# CYTH2 Cytohesin-2 in Homo sapiens [Q99418]

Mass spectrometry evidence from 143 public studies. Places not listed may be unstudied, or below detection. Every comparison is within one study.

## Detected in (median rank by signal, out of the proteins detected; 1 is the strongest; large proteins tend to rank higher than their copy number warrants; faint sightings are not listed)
- MD55A3 cells — no. 1300 of 7700 (1 study)
- frontal cortex — no. 1100 of 5300 (2 studies, 890 to 1200)
- brain — no. 1200 of 4300 (2 studies, 720 to 1700)
- parietal cortex — no. 1200 of 3700 (1 study)
- NCI-H660 cells — no. 1900 of 9500 (1 study)
- pancreas — no. 1700 of 6200 (1 study)
- temporal lobe — no. 1400 of 3800 (1 study)
- platelets — no. 1400 of 3300 (6 studies, 1100 to 2000)
- Purkinje cells — no. 1400 of 3400 (1 study)
- H441 cells — no. 2300 of 7600 (1 study)
- SW480 cells — no. 2300 of 6900 (3 studies, 1300 to 3100)
- occipital cortex — no. 1800 of 3800 (1 study)
- blood platelets — no. 1700 of 3200 (3 studies, 880 to 1800)
- hippocampal graft (Homo sapiens with Mus musculus) — no. 2600 of 7600 (1 study)
- exocrine pancreas — no. 2500 of 6700 (1 study)
- iPSC-derived neurons — no. 2500 of 6900 (3 studies, 1800 to 3000)
- placenta — no. 1500 of 2500 (1 study)
- intestinal organoid monolayers (Homo sapiens with microbial community) — no. 2500 of 6300 (1 study)
- pancreatic islets — no. 2600 of 6900 (1 study)
- breast — no. 2700 of 7300 (1 study)
- iPSC-derived cortical neurons — no. 2400 of 5500 (2 studies, 1600 to 3200)
- iPSC-derived cardiomyocytes — no. 3200 of 8600 (2 studies, 2400 to 3900)
- brain organoids (Homo sapiens with Oropouche virus) — no. 2500 of 5200 (1 study)
- cholangiocytes — no. 3000 of 7500 (1 study)
- AGS cells — no. 2500 of 5300 (3 studies, 2500 to 2900)
- KM12SM cells — no. 2900 of 6700 (1 study)
- THP-1 macrophages (Homo sapiens with Vaccinia virus) — no. 3000 of 7200 (1 study)
- medulla oblongata — no. 2000 of 2900 (1 study)
- HT-29 cells — no. 3500 of 9100 (3 studies, 2900 to 3900)
- prefrontal cortex — no. 3400 of 8500 (1 study)
- MFM223 and MDA-MB-231 cells — no. 3100 of 6900 (1 study)
- KM12C cells — no. 3100 of 6800 (1 study)
- MV4-11 cells — no. 3500 of 8100 (2 studies, 2800 to 4100)
- HaCaT cells — no. 3700 of 9000 (2 studies, 3100 to 4300)
- MDA-MB-231 cells — no. 3800 of 9300 (3 studies, 3400 to 6000)
- cerebral organoids — no. 3400 of 7300 (2 studies, 1700 to 5000)
- hippocampus — no. 2900 of 5300 (1 study)
- nasal mucosa — no. 2500 of 4000 (1 study)
- cerebellum — no. 2300 of 3400 (2 studies, 1900 to 2700)
- perirhinal cortex — no. 2800 of 4900 (1 study)
- entorhinal cortex — no. 2800 of 4800 (1 study)
- MCF10A cells — no. 3600 of 7800 (2 studies, 3000 to 4200)
- honeycomb cyst airway — no. 2400 of 3500 (1 study)
- prostate cancer cells — no. 4000 of 9600 (1 study)
- cortical organoids — no. 3100 of 5400 (2 studies, 2800 to 3400)
- LS1034 cells — no. 3700 of 7900 (1 study)
- hESC-derived organoids — no. 3500 of 7200 (1 study)
- endometrium — no. 2700 of 4000 (1 study)
- trophectoderm-like cells — no. 3900 of 8600 (1 study)
- DLD-1 cells — no. 4000 of 8900 (3 studies, 4000 to 4200)
- SW1463 cells — no. 4000 of 8600 (1 study)
- thoracic aorta — no. 3500 of 6800 (1 study)
- cardiac organoids — no. 3500 of 6600 (1 study)
- embryoid bodies — no. 4300 of 9500 (1 study)
- Merkel cell carcinoma xenograft tumor (Homo sapiens with Mus musculus) — no. 4600 of 11000 (1 study)
- skin organoid epidermis — no. 3700 of 7100 (1 study)
- Hs 578T cells — no. 3300 of 5500 (1 study)
- induced neurons — no. 3900 of 7600 (3 studies, 3500 to 4100)
- cultured breast cell line — no. 3800 of 6900 (1 study)
- A375 cells — no. 4000 of 8000 (3 studies, 2500 to 5400)
- A549 cells — no. 4100 of 8000 (8 studies, middle half 3900 to 4700)
- TIG-3 cells — no. 3700 of 6700 (1 study)
- EGI-1 cells — no. 3500 of 5800 (1 study)
- HEK293T cells — no. 4500 of 9600 (3 studies, 4000 to 4800)
- BT-474 cells — no. 4200 of 8000 (2 studies, 3800 to 4500)
- induced pluripotent stem cells — no. 4100 of 7800 (11 studies, middle half 3100 to 4900)
- SW620 cells — no. 3800 of 6700 (2 studies, 3600 to 4100)
- SK-MEL-28 cells — no. 4900 of 11000 (1 study)
- peripheral blood mononuclear cells — no. 3800 of 6500 (2 studies, 3700 to 3900)
- foreskin fibroblasts — no. 4600 of 9000 (1 study)
- K029A cells — no. 4000 of 6600 (1 study)
- DKFZ-BT40 cells — no. 3700 of 5600 (1 study)
- embryonic stem cells — no. 4500 of 8100 (2 studies, 4500 to 4600)
- cerebral cortex — no. 3800 of 5600 (3 studies, 3000 to 3800)
- iPSC-derived neural cells — no. 4700 of 8300 (1 study)
- RKO cells — no. 4500 of 7400 (1 study)
- HUVEC — no. 4900 of 8900 (2 studies, 3900 to 5900)
- SK-MEL-147 cells — no. 4700 of 8000 (1 study)
- lung — no. 4300 of 6600 (2 studies, 1600 to 7000)
- head and neck squamous cell carcinoma tumor — no. 5000 of 9200 (1 study)
- Ishikawa cells — no. 4400 of 6800 (1 study)
- mammary xenograft tumor (Homo sapiens with Mus musculus) — no. 4800 of 8100 (1 study)
- PANC-1 cells — no. 4700 of 7800 (1 study)
- HPAC cells — no. 4200 of 6100 (1 study)
- MCF7 cells — no. 4900 of 8300 (3 studies, 3100 to 5200)
- MEL202 R625G-DEG cells — no. 4800 of 7900 (1 study)
- IMR-90 cells — no. 4700 of 7500 (1 study)
- iPSC-derived neuronal cells — no. 4800 of 7600 (1 study)
- white matter — no. 4500 of 6900 (1 study)
- PC-3 cells — no. 4900 of 7900 (2 studies, 4000 to 5700)
- prostate cancer organoids — no. 4700 of 7100 (1 study)
- iPSC-derived astrocytes (Homo sapiens with JC polyomavirus) — no. 4900 of 7600 (1 study)
- MDA-MB-468 cells — no. 6000 of 11000 (1 study)
- ovarian tumor — no. 4900 of 7300 (1 study)
- medulloblastoma — no. 5100 of 7700 (2 studies, 4800 to 5400)
- EA.hy926 cells — no. 5200 of 7900 (2 studies, 4500 to 5800)
- LM2 cells — no. 5000 of 7400 (1 study)
- NALM-6 cells — no. 5300 of 8100 (1 study)
- placenta barrier model — no. 5000 of 7200 (1 study)
- aortic endothelial cells — no. 5500 of 8600 (1 study)
- lung endothelial cells — no. 5500 of 8500 (1 study)
- medulloblastoma tumor — no. 5500 of 8300 (1 study)
- kidney endothelial cells — no. 5600 of 8500 (1 study)
- MIA PaCa-2 cells — no. 5700 of 8600 (1 study)
- blood outgrowth endothelial cells — no. 5700 of 8300 (1 study)
- brain endothelial cells — no. 5700 of 8500 (1 study)
- lymphoma cell lines — no. 6000 of 9100 (1 study)
- cardiac endothelial cells — no. 5700 of 8400 (1 study)
- HCT116 cells — no. 6500 of 11000 (1 study)
- NCI-H929 cells — no. 5800 of 8500 (1 study)
- MAST109 cells — no. 6000 of 8700 (1 study)
- LS180 cells — no. 7000 of 11000 (1 study)

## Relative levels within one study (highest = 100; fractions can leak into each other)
- TALL-104 cells 100, MHH-CALL-2 cells 87, TMD5 cells 77, DND-41 cells 60, down to REH cells 22

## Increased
- EBV infection (7 days) vs uninfected [primary B cells isolated from human peripheral blood and cultured]: 2.2× (n=3)
- EBV infection (14 days) vs uninfected [primary B cells isolated from human peripheral blood and cultured]: 3× (n=3)
- EBV infection (28 days) vs uninfected [primary B cells isolated from human peripheral blood and cultured]: 3.6× (n=3)
- cortical organoids (IDMA medium) vs undifferentiated iPSCs [10-week cortical organoids differentiated from human induced pluripotent stem cells vs human induced pluripotent stem cells (UCLiOO017-A-1 line)]: 3.1× (n=3)
- cortical organoids (BrainPhys medium) vs undifferentiated iPSCs [10-week cortical organoids differentiated from human induced pluripotent stem cells vs human induced pluripotent stem cells (UCLiOO017-A-1 line)]: 2.4× (n=3)
- MG132 (from 2 h after infection) vs no MG132, in vaccinia virus infection at 12 h [human HFFF-TERT fibroblasts]: 1.9× (n=3)
- hydrogen peroxide (2 h, lysed 24 h later) vs untreated [proliferative early-passage human IMR90 lung fibroblasts]: 1.5× (n=3)
- Ngn2-induced neurons (18 days) vs hiPSCs [human hiPSC-derived Ngn2-induced neurons vs human hiPSCs]: 4.4× (n=2)
- day 10 vs day 0 of neuronal differentiation [H9 human embryonic stem cells differentiating into induced neurons by NGN2 induction]: 2.1× (n=2)
- day 7 of neuronal induction vs undifferentiated iPSCs [human iPSC-derived cells carrying doxycycline-inducible NGN2, cultured feeder-free]: 2× (n=3)
- day 14 of neuronal induction vs undifferentiated iPSCs [human iPSC-derived cells carrying doxycycline-inducible NGN2, cultured feeder-free]: 2.5× (n=3)
- iPSC 201B7 vs parental dermal fibroblasts [human induced pluripotent stem cells 201B7 vs human dermal fibroblasts HDF1388 in culture]: quantified only in iPSC (n=3)
- pro-fibrotic conditions (no bFGF, higher seeding density) vs control (bFGF) [decellularized extracellular matrix deposited by iPSC-derived cardiac fibroblasts]: 4× (n=3)
- day 17 of differentiation vs day 0 [human induced pluripotent stem cells differentiated into keratinocytes in culture]: 1.7× (n=5)
- day 7 of neuronal differentiation vs undifferentiated iPSCs [human KOLF2.1J iPSCs differentiated into neurons in culture]: 1.7× (n=5)
- day 10 of neuronal differentiation vs undifferentiated iPSCs [human KOLF2.1J iPSCs differentiated into neurons in culture]: 1.8× (n=5)
- day 14 of neuronal differentiation vs undifferentiated iPSCs [human KOLF2.1J iPSCs differentiated into neurons in culture]: 1.8× (n=5)
- day 21 of neuronal differentiation vs undifferentiated iPSCs [human KOLF2.1J iPSCs differentiated into neurons in culture]: 2× (n=5)
- day 28 of neuronal differentiation vs undifferentiated iPSCs [human KOLF2.1J iPSCs differentiated into neurons in culture]: 2.5× (n=5)
- erdafitinib-resistant vs parental [human JMSU1 bladder cancer cells]: 1.7× (n=3)
- day 15 of differentiation vs day 0, wild type [human LUHMES cells differentiated towards neurons in culture]: 2.7× (n=3)

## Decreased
- 22Rv1 prostate cancer cells vs benign RWPE-1 cells, both in MEM [human 22Rv1 prostate cancer cells vs human RWPE-1 benign prostate epithelial cells]: 1.9× (n=3)
- BRAF-inhibitor-resistant A375R vs parental A375, both DMSO-treated [BRAF-inhibitor-resistant human A375R melanoma cells selected with PLX4032 vs human A375 melanoma cells]: 1.5× (n=4)
- MERS-CoV infection (24 h) vs mock [human Huh7 hepatoma cells]: 1.3× (n=3)
- induced hepatocytes vs iPSCs, both control [induced hepatocytes differentiated from human iPSCs in culture vs human induced pluripotent stem cells]: 1.8× (n=5)
- day 1 vs day 0 of neuronal differentiation [H9 human embryonic stem cells differentiating into induced neurons by NGN2 induction]: 2.8× (n=2)
- day 2 vs day 0 of neuronal differentiation [H9 human embryonic stem cells differentiating into induced neurons by NGN2 induction]: 3.4× (n=2)
- day 4 vs day 0 of neuronal differentiation [H9 human embryonic stem cells differentiating into induced neurons by NGN2 induction]: 3.7× (n=2)
- day 6 vs day 0 of neuronal differentiation [H9 human embryonic stem cells differentiating into induced neurons by NGN2 induction]: 3.4× (n=2)
- day 12 vs day 0 of neuronal differentiation [H9 human embryonic stem cells differentiating into induced neurons by NGN2 induction]: 2.2× (n=2)
- day 60 vs day 5 of maturation, wild type [human iPSC-derived cardiomyocytes]: 11× (n=3)
- day 4 of differentiation vs day 0 iPSCs [human Ff-I01 iPSCs differentiated into hepatocyte-like cells in 2D culture]: 1.8× (n=2)
- day 7 of differentiation vs day 0 iPSCs [human Ff-I01 iPSCs differentiated into hepatocyte-like cells in 2D culture]: 1.6× (n=3)
- chronic BRAF-inhibitor resistant vs parental, both DMSO-treated [human K029A melanoma cells]: 1.4× (n=3)
- LNCaP prostate cancer cells vs benign RWPE-1 cells, both in MEM [human LNCaP prostate cancer cells vs human RWPE-1 benign prostate epithelial cells]: 3.4× (n=3)
- tamoxifen-resistant (TAMR) vs parental, both serum-starved and unstimulated [human MCF7 breast cancer cells]: 2.2× (n=3)
- day 59 duct-like organoids vs day 13 pancreatic progenitors [pancreatic cells differentiated in vitro from human embryonic stem cell line HUES8]: 1.3× (n=3)
- KSFM vs MEM culture medium in RWPE-1 cells [human RWPE-1 benign prostate epithelial cells]: 1.5× (n=3)
- differentiation for 10 days vs undifferentiated, wild type [human SH-SY5Y neuroblastoma cells]: 1.6× (n=3)
- MVA infection (12 h) vs mock-infected (12 h) [PMA-differentiated human THP-1 macrophages]: 1.5× (n=2)
- MVA infection with cytosine arabinoside (12 h) vs mock-infected (12 h) [PMA-differentiated human THP-1 macrophages]: 1.5× (n=2)
- aging vs control [human WI-38 fibroblast cells]: 1.9×

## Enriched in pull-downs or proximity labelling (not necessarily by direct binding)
- 673A-Ald probe pull-down vs DMSO no-probe control [streptavidin pull-downs from human cells with doxycycline-induced NRAS Q61R expression after 14 days of senescence induction]: quantified only in 673A-Ald probe (n=4)
- 673A-MA probe pull-down vs DMSO no-probe control [streptavidin pull-downs from human cells with doxycycline-induced NRAS Q61R expression after 14 days of senescence induction]: quantified only in 673A-MA probe (n=4)

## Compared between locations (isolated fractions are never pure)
- nucleus vs cytosol, resting cells [Homo sapiens CD4+ T cells]: 5.3× lower (n=3)
- membrane/organelle fraction vs cytosol, resting cells [Homo sapiens CD4+ T cells]: 3.1× lower (n=3)
- immortalized HCMEC/D3 cells vs primary HBMVEC [Homo sapiens]: 1.6× lower (n=3)
- HLE cells vs PH5CH hepatocytes [Homo sapiens]: 4.2× higher (n=3)

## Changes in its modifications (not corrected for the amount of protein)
- T58 phosphorylation (Q99418): 10% serum (10 min) vs untreated [human DLD-1 cells]: 1.9× lower (n=4)